**LDBPK_070930, Phosphoacetylglucosamine mutase, Leishmania donovani**

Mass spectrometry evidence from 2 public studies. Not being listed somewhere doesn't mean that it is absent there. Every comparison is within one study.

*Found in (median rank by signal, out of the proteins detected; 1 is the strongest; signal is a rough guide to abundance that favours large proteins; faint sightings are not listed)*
- cultured cells: no. 2200 of 5800 (2 studies, 2100 to 2300)
- axenic amastigotes: no. 1700 of 2500 (1 study)

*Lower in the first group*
- 48 h spermidine starvation vs spermidine-supplemented 0 h — Leishmania donovani spermidine synthase deletion (del-spdsyn) promastigotes — 1.5x (n=3)